# Os05g0540300 (Chaperonin) in Oryza sativa [A0A0P0WQG6]

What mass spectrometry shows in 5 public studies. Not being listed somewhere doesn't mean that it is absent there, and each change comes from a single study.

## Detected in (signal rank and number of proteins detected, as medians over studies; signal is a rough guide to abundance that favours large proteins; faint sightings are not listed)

- cultured cells — #180 of 1900 (1 study)
- leaf — #1000 of 7500 (3 studies, 380 to 2400)
- seed — #1200 of 6000 (1 study)
- seedling — #1200 of 4200 (1 study)